# Asp-Leu-Ser

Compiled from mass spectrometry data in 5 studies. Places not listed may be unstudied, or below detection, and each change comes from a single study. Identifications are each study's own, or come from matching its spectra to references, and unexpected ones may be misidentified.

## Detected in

infected red blood cells (Plasmodium falciparum with Homo sapiens)	4 studies
infected red blood cells (Plasmodium falciparum)	1 study

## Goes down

MLN0128 (10x IC50, 2.5 h) vs untreated [MACS-purified trophozoite-stage Plasmodium falciparum 3D7-infected human red blood cells]: 4x (n=3)
MMV652103 (10x IC50, 2.5 h) vs untreated [MACS-purified trophozoite-stage Plasmodium falciparum 3D7-infected human red blood cells]: 2.5x (n=3)
MMV1900328 (10x IC50, 2.5 h) vs untreated [MACS-purified trophozoite-stage Plasmodium falciparum 3D7-infected human red blood cells]: 3.6x (n=3)
halofuginone (10x IC50, 2.5 h) vs no drug [purified 3D7 Plasmodium falciparum-infected human red blood cells]: 2x (n=3)
MMV1081413 (10x IC50, 2.5 h) vs no drug [purified 3D7 Plasmodium falciparum-infected human red blood cells]: 2x (n=3)
MMV1578884 (10x IC50, 2.5 h) vs no drug [purified 3D7 Plasmodium falciparum-infected human red blood cells]: 2.4x (n=3)
AZD0156 (10x IC50, 2.5 h) vs no drug [magnetically purified Plasmodium falciparum 3D7-infected red blood cells]: 2.4x (n=3)
ZY19489 (10x IC50, 2.5 h) vs no drug [MACS-purified trophozoite-stage Plasmodium falciparum 3D7 infected red blood cells]: 2.8x (n=3)
ZY19489 (10x IC50, 2.5 h) vs no drug [MACS-purified trophozoite-stage Plasmodium falciparum Dd2 infected red blood cells]: 6.8x (n=3)